KIP1, Kinesin-like protein KIP1, Saccharomyces cerevisiae

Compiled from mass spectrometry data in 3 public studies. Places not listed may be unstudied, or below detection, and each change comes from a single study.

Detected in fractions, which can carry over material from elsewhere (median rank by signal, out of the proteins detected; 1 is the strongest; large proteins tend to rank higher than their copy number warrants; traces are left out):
cultured cells, chromatin [#1200 of 4600 (1 study)]

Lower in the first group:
exponentially growing Saccharomyces cerevisiae W303 cells in YEPD medium at 25 °C | ubc4 deletion vs wild type | 1.5-fold (n=3)
clarified lysate of Saccharomyces cerevisiae BY4742 cells from log-phase culture | desiccated and rehydrated soluble fraction vs total lysate | 2.7-fold (n=3)